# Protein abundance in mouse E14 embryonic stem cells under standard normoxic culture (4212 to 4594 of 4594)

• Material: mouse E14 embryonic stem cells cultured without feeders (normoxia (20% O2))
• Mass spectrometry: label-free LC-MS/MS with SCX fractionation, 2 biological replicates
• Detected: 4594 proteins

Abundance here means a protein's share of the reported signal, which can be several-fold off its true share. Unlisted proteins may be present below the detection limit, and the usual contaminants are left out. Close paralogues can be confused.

Cnnm2: 1.6 ppm, found in 1 of 2; Ethe1: 1.6 ppm, found in 1 of 2; Plxnb2: 1.6 ppm; Atf2: 1.6 ppm, found in 1 of 2; Kat2a: 1.6 ppm, found in 1 of 2; 2310022A10Rik: 1.6 ppm, found in 1 of 2; Ctdspl2: 1.6 ppm, found in 1 of 2; Gcdh: 1.6 ppm, found in 1 of 2; Myo9b: 1.5 ppm, found in 1 of 2.
Hdhd5: 1.5 ppm, found in 1 of 2; Tor1aip1: 1.5 ppm, found in 1 of 2; Khdrbs3: 1.5 ppm, found in 1 of 2; Fam111a: 1.5 ppm, found in 1 of 2; Arhgap11a: 1.5 ppm, found in 1 of 2; Dnaaf2: 1.5 ppm, found in 1 of 2; Aldh3a2: 1.5 ppm, found in 1 of 2; Akap8l: 1.5 ppm, found in 1 of 2; Xpc: 1.5 ppm, found in 1 of 2.
Ankrd10: 1.5 ppm, found in 1 of 2; Ripk1: 1.5 ppm, found in 1 of 2; Lamp2: 1.5 ppm, found in 1 of 2; Trmt13: 1.5 ppm; Prps2: 1.5 ppm, found in 1 of 2; Pnkd: 1.5 ppm, found in 1 of 2; Nfkb2: 1.5 ppm, found in 1 of 2; Capn2: 1.5 ppm, found in 1 of 2; Tsc1: 1.5 ppm, found in 1 of 2.
Rilpl1: 1.5 ppm; Nubpl: 1.5 ppm; H2-K1/H2-D1: 1.5 ppm, found in 1 of 2; Cdc45: 1.5 ppm, found in 1 of 2; Atf7ip2: 1.5 ppm; Katnbl1: 1.4 ppm, found in 1 of 2; Sgo1: 1.4 ppm, found in 1 of 2; Zcchc7: 1.4 ppm, found in 1 of 2; Zfp91: 1.4 ppm, found in 1 of 2.
Arfgap3: 1.4 ppm, found in 1 of 2; Def6: 1.4 ppm, found in 1 of 2; Exoc5: 1.4 ppm, found in 1 of 2; Cbx2: 1.4 ppm, found in 1 of 2; Ap4e1: 1.4 ppm, found in 1 of 2; Srcap: 1.4 ppm, found in 1 of 2; Pex3: 1.4 ppm, found in 1 of 2; Tp53: 1.4 ppm, found in 1 of 2; Foxk2: 1.4 ppm, found in 1 of 2.
Tti1: 1.4 ppm, found in 1 of 2; Phf21a: 1.4 ppm, found in 1 of 2; Atp6ap1: 1.4 ppm, found in 1 of 2; Nrbf2: 1.4 ppm, found in 1 of 2; Sestd1: 1.4 ppm, found in 1 of 2; Wee1: 1.4 ppm, found in 1 of 2; Tyw5: 1.4 ppm, found in 1 of 2; Prr14l: 1.4 ppm, found in 1 of 2; Kctd15: 1.4 ppm, found in 1 of 2.
Armc9: 1.4 ppm; Ptk2b: 1.4 ppm, found in 1 of 2; Tfcp2: 1.3 ppm, found in 1 of 2; Map1a: 1.3 ppm, found in 1 of 2; Strada: 1.3 ppm, found in 1 of 2; Slc25a15: 1.3 ppm, found in 1 of 2; Rasgrp2: 1.3 ppm, found in 1 of 2; Faf2: 1.3 ppm, found in 1 of 2; Ubap1: 1.3 ppm, found in 1 of 2.
Inpp5d: 1.3 ppm, found in 1 of 2; Als2: 1.3 ppm, found in 1 of 2; Vrtn: 1.3 ppm, found in 1 of 2; Mapkapk5: 1.3 ppm, found in 1 of 2; Reep4: 1.3 ppm, found in 1 of 2; Ints10: 1.3 ppm, found in 1 of 2; Eea1: 1.3 ppm, found in 1 of 2; Lin28b: 1.3 ppm, found in 1 of 2; Gtf3c3: 1.3 ppm, found in 1 of 2.
Bin1: 1.3 ppm, found in 1 of 2; QNG1: 1.3 ppm, found in 1 of 2; Rimoc1: 1.3 ppm, found in 1 of 2; Rapgef1: 1.3 ppm, found in 1 of 2; Ttc5: 1.3 ppm, found in 1 of 2; Pcgf6: 1.3 ppm, found in 1 of 2; Dmrt1: 1.3 ppm, found in 1 of 2; Talpid3: 1.3 ppm, found in 1 of 2; Nat9: 1.3 ppm, found in 1 of 2.
Map2: 1.3 ppm, found in 1 of 2; Vps51: 1.3 ppm, found in 1 of 2; Keap1: 1.3 ppm, found in 1 of 2; Camlg: 1.3 ppm, found in 1 of 2; Smg6: 1.3 ppm, found in 1 of 2; Mllt1: 1.3 ppm, found in 1 of 2; Ppox: 1.3 ppm, found in 1 of 2; Ctnnal1: 1.3 ppm, found in 1 of 2; Nek7: 1.3 ppm, found in 1 of 2.
Rabl6: 1.2 ppm, found in 1 of 2; Bap1: 1.2 ppm, found in 1 of 2; Trip6: 1.2 ppm, found in 1 of 2; Polr3k: 1.2 ppm, found in 1 of 2; Slc27a4: 1.2 ppm, found in 1 of 2; Taf11: 1.2 ppm, found in 1 of 2; Adgrl2: 1.2 ppm; Rab4a: 1.2 ppm, found in 1 of 2; Bnip1: 1.2 ppm, found in 1 of 2.
Nktr: 1.2 ppm, found in 1 of 2; Dab2ip: 1.2 ppm, found in 1 of 2; Samd4b: 1.2 ppm, found in 1 of 2; Taok1: 1.2 ppm, found in 1 of 2; Qprt: 1.2 ppm, found in 1 of 2; Lnpep: 1.2 ppm, found in 1 of 2; Cnnm3: 1.2 ppm, found in 1 of 2; Rpusd3: 1.2 ppm, found in 1 of 2; Pole2: 1.2 ppm, found in 1 of 2.
Znf48: 1.2 ppm, found in 1 of 2; Chchd7: 1.2 ppm, found in 1 of 2; Sepsecs: 1.2 ppm, found in 1 of 2; Itpr1: 1.2 ppm, found in 1 of 2; Spag5: 1.2 ppm, found in 1 of 2; Wdr45b: 1.2 ppm, found in 1 of 2; Kbtbd4: 1.2 ppm, found in 1 of 2; Rbmx2: 1.2 ppm, found in 1 of 2; Spice1: 1.2 ppm, found in 1 of 2.
Lpcat3: 1.2 ppm, found in 1 of 2; Ei24: 1.2 ppm, found in 1 of 2; Rad54l: 1.2 ppm, found in 1 of 2; Cabin1: 1.2 ppm, found in 1 of 2; Coro2b: 1.2 ppm, found in 1 of 2; Gdpgp1: 1.2 ppm, found in 1 of 2; Abhd12: 1.2 ppm, found in 1 of 2; Wdr44: 1.2 ppm, found in 1 of 2; Plbd2: 1.2 ppm, found in 1 of 2.
Myof: 1.1 ppm, found in 1 of 2; Tgif2: 1.1 ppm, found in 1 of 2; Trim6: 1.1 ppm, found in 1 of 2; Cgnl1: 1.1 ppm, found in 1 of 2; Pcif1: 1.1 ppm; Ccdc174: 1.1 ppm, found in 1 of 2; Rufy3: 1.1 ppm, found in 1 of 2; Sel1l: 1.1 ppm, found in 1 of 2; Stk17b: 1.1 ppm, found in 1 of 2.
Mapkapk2: 1.1 ppm, found in 1 of 2; Serpinb6b: 1.1 ppm, found in 1 of 2; Rbsn: 1.1 ppm, found in 1 of 2; Vps52: 1.1 ppm, found in 1 of 2; Hmg20b: 1.1 ppm, found in 1 of 2; Prxl2b: 1.1 ppm, found in 1 of 2; Mad2l1bp: 1.1 ppm, found in 1 of 2; Dmac2l: 1.1 ppm, found in 1 of 2; Aldh5a1: 1.1 ppm, found in 1 of 2.
Tti2: 1.1 ppm, found in 1 of 2; S100pbp: 1.1 ppm, found in 1 of 2; Atg12: 1.1 ppm, found in 1 of 2; Usp1: 1.1 ppm, found in 1 of 2; Gmpr2: 1.1 ppm, found in 1 of 2; Hltf: 1.1 ppm, found in 1 of 2; Slain2: 1.1 ppm, found in 1 of 2; Trappc5: 1.1 ppm, found in 1 of 2; Mrps24: 1.1 ppm, found in 1 of 2.
Trim26: 1.1 ppm, found in 1 of 2; Pkp4: 1.1 ppm, found in 1 of 2; Ephx1: 1.1 ppm, found in 1 of 2; Asxl1: 1.1 ppm, found in 1 of 2; Ercc5: 1.1 ppm; Cinp: 1.1 ppm, found in 1 of 2; Echdc1: 1.1 ppm, found in 1 of 2; Fam107b: 1 ppm, found in 1 of 2; Atp5if1: 1 ppm, found in 1 of 2.
Mul1: 1 ppm, found in 1 of 2; Nqo2: 1 ppm, found in 1 of 2; Rufy1: 1 ppm, found in 1 of 2; Thnsl1: 1 ppm, found in 1 of 2; Cwc25: 1 ppm, found in 1 of 2; Phrf1: 1 ppm, found in 1 of 2; Lipt1: 1 ppm, found in 1 of 2; Prorp: 1 ppm, found in 1 of 2; Cep63: 1 ppm, found in 1 of 2.
Krit1: 1 ppm, found in 1 of 2; Nhsl3: 1 ppm, found in 1 of 2; Sh3gl3: 1 ppm, found in 1 of 2; Sh3pxd2a/Sh3pxd2b: 1 ppm, found in 1 of 2; Mavs: 1 ppm, found in 1 of 2; Ppm1d: 1 ppm, found in 1 of 2; Rab27a: 0.99 ppm, found in 1 of 2; Trappc2l: 0.99 ppm, found in 1 of 2; Ctsz: 0.98 ppm.
Ncoa2: 0.97 ppm, found in 1 of 2; Klc3: 0.97 ppm, found in 1 of 2; Znf451: 0.96 ppm, found in 1 of 2; Stag1: 0.96 ppm, found in 1 of 2; Pgam5: 0.96 ppm, found in 1 of 2; Mbtd1: 0.95 ppm, found in 1 of 2; Hspa2: 0.95 ppm, found in 1 of 2; Nsd2: 0.95 ppm, found in 1 of 2; Nrde2: 0.95 ppm, found in 1 of 2.
Il6st: 0.94 ppm, found in 1 of 2; Ehbp1: 0.94 ppm, found in 1 of 2; Phf11: 0.94 ppm, found in 1 of 2; Ptprk: 0.94 ppm, found in 1 of 2; Traf4: 0.93 ppm, found in 1 of 2; Gorab: 0.93 ppm, found in 1 of 2; Nadk: 0.93 ppm, found in 1 of 2; Gba1: 0.91 ppm, found in 1 of 2; Zyx: 0.91 ppm, found in 1 of 2.
Tlk2: 0.91 ppm, found in 1 of 2; Flot1: 0.9 ppm, found in 1 of 2; Mysm1: 0.89 ppm, found in 1 of 2; Uros: 0.89 ppm, found in 1 of 2; Cpt2: 0.89 ppm, found in 1 of 2; Fbxo42: 0.88 ppm, found in 1 of 2; Mob2: 0.88 ppm, found in 1 of 2; UPF0449 protein C19orf25 homolog (Q9D7E4): 0.88 ppm, found in 1 of 2; Desi1: 0.87 ppm, found in 1 of 2.
Rb1cc1: 0.87 ppm, found in 1 of 2; Rsbn1: 0.86 ppm, found in 1 of 2; Rbm15b: 0.85 ppm, found in 1 of 2; Pi4kb: 0.85 ppm, found in 1 of 2; Donson: 0.85 ppm, found in 1 of 2; Snta1: 0.84 ppm, found in 1 of 2; Zfp1001: 0.84 ppm, found in 1 of 2; Bsdc1: 0.84 ppm, found in 1 of 2; Ccnd1: 0.84 ppm, found in 1 of 2.
Bod1: 0.83 ppm, found in 1 of 2; Appbp2: 0.83 ppm, found in 1 of 2; Wdr73: 0.82 ppm, found in 1 of 2; Gpalpp1: 0.82 ppm, found in 1 of 2; Kctd10: 0.82 ppm, found in 1 of 2; Ergic1: 0.82 ppm, found in 1 of 2; Vwa8: 0.82 ppm, found in 1 of 2; Atp11b: 0.81 ppm, found in 1 of 2; Ifitm3: 0.81 ppm, found in 1 of 2.
Dus4l: 0.81 ppm, found in 1 of 2; Mpc2/Znf142: 0.81 ppm, found in 1 of 2; Rmc1: 0.8 ppm, found in 1 of 2; Fam83d: 0.8 ppm, found in 1 of 2; Syn1: 0.79 ppm, found in 1 of 2; Wdr62: 0.79 ppm, found in 1 of 2; Slc12a4: 0.79 ppm, found in 1 of 2; Stxbp1: 0.79 ppm, found in 1 of 2; Tstd3: 0.79 ppm, found in 1 of 2.
Tfap2c: 0.79 ppm, found in 1 of 2; Lrif1: 0.79 ppm, found in 1 of 2; Camk1d/Camk1: 0.78 ppm, found in 1 of 2; Tacc1: 0.78 ppm, found in 1 of 2; Cetn2/Cetn4: 0.78 ppm, found in 1 of 2; Uaca: 0.77 ppm, found in 1 of 2; Tatdn3: 0.77 ppm, found in 1 of 2; Bicd2/Bicd1: 0.77 ppm, found in 1 of 2; Phkb: 0.77 ppm, found in 1 of 2.
Synj1: 0.76 ppm, found in 1 of 2; Chrac1: 0.76 ppm, found in 1 of 2; Mtbp: 0.76 ppm, found in 1 of 2; Zfp808: 0.76 ppm, found in 1 of 2; Khdc3: 0.75 ppm, found in 1 of 2; Chd9: 0.75 ppm, found in 1 of 2; Golm2: 0.75 ppm, found in 1 of 2; Wnk3: 0.74 ppm, found in 1 of 2; Cdyl2: 0.74 ppm, found in 1 of 2.
Patz1: 0.74 ppm, found in 1 of 2; Trappc4: 0.74 ppm, found in 1 of 2; Rreb1: 0.73 ppm, found in 1 of 2; Uhrf2: 0.73 ppm, found in 1 of 2; Rabgef1: 0.73 ppm, found in 1 of 2; Cyb5r1: 0.72 ppm, found in 1 of 2; Med26: 0.72 ppm, found in 1 of 2; Usp3: 0.71 ppm, found in 1 of 2; Znf518a: 0.71 ppm, found in 1 of 2.
Nr5a2: 0.71 ppm, found in 1 of 2; Ube2w: 0.71 ppm, found in 1 of 2; Ranbp10: 0.71 ppm, found in 1 of 2; Pacs1: 0.71 ppm, found in 1 of 2; Tfap4: 0.7 ppm, found in 1 of 2; Mib1: 0.7 ppm, found in 1 of 2; Nfatc3: 0.7 ppm, found in 1 of 2; Adgre5: 0.69 ppm, found in 1 of 2; R3hcc1: 0.68 ppm, found in 1 of 2.
Chfr: 0.68 ppm, found in 1 of 2; Vars2: 0.67 ppm, found in 1 of 2; Xpo4: 0.67 ppm, found in 1 of 2; Zfp280b: 0.67 ppm, found in 1 of 2; Zc3h7a: 0.66 ppm, found in 1 of 2; Ascc1: 0.66 ppm, found in 1 of 2; Rps6kb1: 0.66 ppm, found in 1 of 2; Pip4k2c: 0.65 ppm, found in 1 of 2; Ercc4: 0.65 ppm, found in 1 of 2.
Eme1: 0.65 ppm, found in 1 of 2; Lefty1/Lefty2: 0.64 ppm, found in 1 of 2; Unc119: 0.63 ppm, found in 1 of 2; Dpysl5: 0.63 ppm, found in 1 of 2; Tatdn1: 0.63 ppm, found in 1 of 2; Ubxn2a: 0.63 ppm, found in 1 of 2; Borcs5: 0.62 ppm, found in 1 of 2; Aggf1: 0.62 ppm, found in 1 of 2; Ulk1: 0.62 ppm, found in 1 of 2.
Tmem33: 0.62 ppm, found in 1 of 2; Znf574: 0.61 ppm, found in 1 of 2; P33monox: 0.6 ppm, found in 1 of 2; Pcca: 0.6 ppm, found in 1 of 2; Nek1: 0.59 ppm, found in 1 of 2; Gsn: 0.58 ppm, found in 1 of 2; Rnf31: 0.57 ppm, found in 1 of 2; Med13l: 0.56 ppm, found in 1 of 2; N4bp3: 0.56 ppm, found in 1 of 2.
Tmed8: 0.55 ppm, found in 1 of 2; Arfgef1: 0.55 ppm, found in 1 of 2; Iba57: 0.55 ppm, found in 1 of 2; Cic: 0.54 ppm, found in 1 of 2; Ripk2: 0.54 ppm, found in 1 of 2; Arhgap19: 0.54 ppm, found in 1 of 2; Mtmr14: 0.53 ppm, found in 1 of 2; Kmt5c: 0.53 ppm, found in 1 of 2; Smtnl2: 0.52 ppm, found in 1 of 2.
Togaram1: 0.52 ppm, found in 1 of 2; Galnt2: 0.5 ppm, found in 1 of 2; Ift74: 0.5 ppm, found in 1 of 2; Sash1: 0.49 ppm, found in 1 of 2; Kif5c: 0.49 ppm, found in 1 of 2; Sdhaf2: 0.49 ppm, found in 1 of 2; Tspan6: 0.49 ppm, found in 1 of 2; Cald1: 0.49 ppm, found in 1 of 2; Rela: 0.48 ppm, found in 1 of 2.
Fars2: 0.48 ppm, found in 1 of 2; Cars2: 0.48 ppm, found in 1 of 2; Mbip: 0.48 ppm, found in 1 of 2; Atp1a3: 0.47 ppm, found in 1 of 2; Atp6v0a4: 0.47 ppm, found in 1 of 2; Dalrd3: 0.47 ppm, found in 1 of 2; Zfp968: 0.46 ppm, found in 1 of 2; Gpx7: 0.46 ppm, found in 1 of 2; Pknox1: 0.46 ppm, found in 1 of 2.
Taf3: 0.45 ppm, found in 1 of 2; Tnk2: 0.45 ppm, found in 1 of 2; Anxa5: 0.44 ppm, found in 1 of 2; Midn: 0.44 ppm, found in 1 of 2; Chuk: 0.43 ppm, found in 1 of 2; Fcho2: 0.43 ppm, found in 1 of 2; Thap12: 0.43 ppm, found in 1 of 2; Dbf4: 0.43 ppm, found in 1 of 2; Tfb2m: 0.43 ppm, found in 1 of 2.
Commd1: 0.42 ppm, found in 1 of 2; Taf2: 0.42 ppm, found in 1 of 2; Rbm12b1: 0.42 ppm, found in 1 of 2; Tut7: 0.42 ppm, found in 1 of 2; Fzr1: 0.41 ppm, found in 1 of 2; Wdr83: 0.41 ppm, found in 1 of 2; Tnrc6a: 0.41 ppm, found in 1 of 2; Zbtb21: 0.4 ppm, found in 1 of 2; Pip5k1a: 0.4 ppm, found in 1 of 2.
Marf1: 0.39 ppm, found in 1 of 2; Gusb: 0.38 ppm, found in 1 of 2; Slmap: 0.38 ppm, found in 1 of 2; Ccdc59: 0.38 ppm, found in 1 of 2; Tbc1d22a: 0.38 ppm, found in 1 of 2; Mrtfa: 0.37 ppm, found in 1 of 2; Smad1/Smad5: 0.37 ppm, found in 1 of 2; Pcmtd2: 0.37 ppm, found in 1 of 2; Trio: 0.37 ppm, found in 1 of 2.
Zbtb14: 0.37 ppm, found in 1 of 2; Abcb1b: 0.35 ppm, found in 1 of 2; Homer1: 0.34 ppm, found in 1 of 2; Dpf1: 0.34 ppm, found in 1 of 2; Slf1: 0.34 ppm, found in 1 of 2; Psmb10: 0.34 ppm, found in 1 of 2; Peg3: 0.34 ppm, found in 1 of 2; Hsdl2: 0.33 ppm, found in 1 of 2; Kptn: 0.32 ppm, found in 1 of 2.
Plekha1: 0.32 ppm, found in 1 of 2; Zbtb12: 0.32 ppm, found in 1 of 2; Gzf1: 0.31 ppm, found in 1 of 2; Arhgap23: 0.3 ppm, found in 1 of 2; Hmgn2: 0.3 ppm, found in 1 of 2; Exoc6b: 0.28 ppm, found in 1 of 2; Supt3: 0.27 ppm, found in 1 of 2; Fez2: 0.26 ppm, found in 1 of 2; Fmnl3: 0.25 ppm, found in 1 of 2.
Angel2: 0.25 ppm, found in 1 of 2; Baz2b: 0.24 ppm, found in 1 of 2; Dgkh/Dgkd: 0.24 ppm, found in 1 of 2; Plekha5: 0.23 ppm, found in 1 of 2; Mid1ip1: 0.22 ppm, found in 1 of 2; Csad: 0.22 ppm, found in 1 of 2; Fkbpl: 0.16 ppm, found in 1 of 2; Ccdc127: 0.16 ppm, found in 1 of 2; Plekha8: 0.15 ppm, found in 1 of 2.
Sars2: 0.14 ppm, found in 1 of 2; Lhpp: 0.14 ppm, found in 1 of 2; Terf2ip: 0.13 ppm, found in 1 of 2; Rnf169: 0.12 ppm, found in 1 of 2; Stx1a: 0.043 ppm, found in 1 of 2.